# Serum metabolites of women without sleep apnea or PCOS, sampled during sleep (negative-mode LC-MS)

Serum was collected from adult women free of both obstructive sleep apnea (OSA) and polycystic ovary syndrome (PCOS), after the onset of slow-wave sleep and without continuous positive airway pressure (CPAP) treatment. They serve as the healthy female reference in a study of sex, PCOS and OSA effects on circulating metabolites. PCOS is an endocrine disorder marked by excess androgens and ovulatory dysfunction. Small molecules were profiled by reversed-phase liquid chromatography–mass spectrometry in negative ion mode, which favours acids, sulfates and free fatty acids.

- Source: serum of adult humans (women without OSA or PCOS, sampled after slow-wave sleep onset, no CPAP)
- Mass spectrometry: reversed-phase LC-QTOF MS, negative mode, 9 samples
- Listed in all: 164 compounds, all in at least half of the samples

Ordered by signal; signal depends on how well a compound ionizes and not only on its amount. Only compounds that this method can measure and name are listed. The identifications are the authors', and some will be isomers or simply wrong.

Arachidonic acid; gamma-Linolenic acid; Dehydroepiandrosterone sulfate; Palmitoleic acid (tentative): found in 8 of 9; Phenylalanine; Leucine or Isoleucine (tentative); Tryptophan (tentative); Androsterone sulfate (tentative); LPE 18:2 (tentative); Uric acid; Hippuric acid; Dihydrouracil; LPE 16:0 or LPE P-16:1 (tentative); LPE 18:1 (tentative); Dihomo-gamma-linolenic acid (tentative); Aminopentanoic acid; LPE 20:4 (tentative); Indican; FA 22:5 (tentative); Arginine: found in 5 of 9; Glycochenodeoxycholic acid or Glycodeoxycholic acid (tentative); LPE 18:0 (tentative); Azelaic acid; 2-Hydroxystearic acid (tentative); Dihomo-linoleic acid (tentative).
myo-Inositol; Lactic acid (tentative); N-pi-Methylhistidine (tentative): found in 8 of 9; Citric acid; Lauric acid; Proline; Pyroglutamic acid; Glutamine; Myristoleic acid; 3-(4-Hydroxyphenyl)lactic acid; FA 17:1 (tentative); Threonic acid (tentative); Cholesterol (tentative); Methionine; 4-Pyridoxic acid; Lactic acid; 3-Carboxy-4-methyl-5-propyl-2-furanpropanoic acid; Xanthine; Taurocholic acid (tentative): found in 6 of 9; Chenodeoxycholic acid; 7alpha-Hydroxy-3-oxo-4-cholestenoic acid (tentative); LPI 20:4 (tentative); Cholic acid: found in 8 of 9; Octadecanedioic acid (tentative); Inosine.
FA 19:1 (tentative); Taurochenodeoxycholic acid (tentative); Hypoxanthine; Glycodeoxycholic acid or Glycochenodeoxycholic acid (tentative): found in 6 of 9; Hydroxyisovaleric acid (tentative); Aminohydroxybutanoic acid; Nonanoic acid; Decanoic acid; Taurine; Malic acid; LPI 16:0 (tentative); 3-Hydroxy-3-methylglutaric acid; Dodecanedioic acid (tentative): found in 8 of 9; Stearidonic acid (tentative): found in 8 of 9; Melatonin: found in 7 of 9; Pregnenolone monosulfate (tentative); Glycocholic acid: found in 8 of 9; Uridine; Aconitic acid (tentative); Dodecenoic acid (tentative); Citrulline; Hydroxydecanoic acid (tentative); 2-Oxoglutaric acid; Guanosine; Pentitol.
Octanoic acid; Indole-3-acetic acid; 4-Aminobenzoic acid; Glutamic acid; 4-Androsten-3beta,17beta-diol disulfate (tentative); N-Acetylneuraminic acid; Kynurenine; Hexuronic acid: found in 8 of 9; Phenylacetic acid (tentative): found in 8 of 9; Hexadecanedioic acid (tentative): found in 7 of 9; 4-Hydroxy-2-quinolinecarboxylic acid; Ornithine: found in 6 of 9; Deoxyribose; 3-(2-Hydroxyphenyl)propanoic acid: found in 8 of 9; Succinic acid; N-Acetylphenylalanine; N-Formylmethionine; Tridecanoic acid; Quinolinic acid; Indolepropionic acid (tentative): found in 7 of 9; Tryptophanamide: found in 8 of 9; Cystathionine: found in 8 of 9; Monomethyl glutarate: found in 6 of 9; N-Acetylglycine; 4-Vinylphenol sulfate (tentative).
Serine; FA 22:2 (tentative): found in 8 of 9; 2',4'-Dihydroxyacetophenone; Pantothenic acid; alpha-Tocopherol (tentative); Retinoic acid: found in 7 of 9; Cinnamoylglycine (tentative): found in 6 of 9; Pyruvic acid; Fumaric acid; CAR 12:0: found in 8 of 9; Pantoic acid; N-Acetylleucine; Aspartic acid; Heptanoic acid; N-Acetylaspartic acid: found in 6 of 9; Thyroxine; Dihydroorotic acid: found in 8 of 9; 2-Hydroxybutyric acid; N-Acetylmethionine: found in 5 of 9; Adenine: found in 7 of 9; Hexanoic acid: found in 8 of 9; Hexose; N-Acetyltryptophan; Catechol: found in 7 of 9; 3-Methoxytyrosine.
Methyl beta-D-galactoside: found in 7 of 9; N-Acetylgalactosamine; Glutaric acid: found in 8 of 9; Rosmarinic acid: found in 6 of 9; 3-Hydroxybenzyl alcohol: found in 7 of 9; N6-Isopentenyladenine: found in 8 of 9; 2-Hydroxyquinoline; Hydroxyacetaminophen sulfate (tentative); Pyridoxine: found in 7 of 9; Erythritol: found in 7 of 9; Glyceric acid: found in 8 of 9; 3-Methyl-2-oxindole: found in 8 of 9; 3-Hydroxybenzaldehyde: found in 8 of 9; Oxalic acid: found in 8 of 9; Tyramine: found in 6 of 9; Dimethyluric acid (tentative): found in 7 of 9; Glucuronolactone: found in 5 of 9; Gulono-1,4-lactone or Gulonolactone: found in 6 of 9; Aniline-2-sulfonic acid: found in 8 of 9; Glyoxylic acid; Phosphocreatine: found in 8 of 9; Normetanephrine: found in 6 of 9; Riboflavin: found in 5 of 9; Cysteinylglycine: found in 5 of 9; N-Acetylcysteine: found in 5 of 9.
S-Adenosylhomocysteine: found in 6 of 9; 4-Acetamidophenyl glucuronide (tentative): found in 6 of 9; Salicylamide: found in 7 of 9; 3-Dehydroshikimic acid: found in 8 of 9; 4-Hydroxybenzaldehyde: found in 5 of 9; 4-Acetamidobutanoic acid: found in 7 of 9; Aminobutyric acid: found in 6 of 9; 6-Hydroxynicotinic acid: found in 6 of 9; Cysteic acid: found in 6 of 9; Malonic acid: found in 5 of 9; 2-Oxoadipic acid: found in 6 of 9; cAMP or Cyclic AMP: found in 6 of 9; Urocanic acid: found in 5 of 9; Cysteinesulfinic acid: found in 5 of 9.

Free fatty acids, including arachidonic, gamma-linolenic and palmitoleic acid, rank high, as do the sulfated adrenal steroids dehydroepiandrosterone sulfate and androsterone sulfate. Lysophosphatidylethanolamines and glycine- and taurine-conjugated bile acids are also prominent. Many identifications are tentative.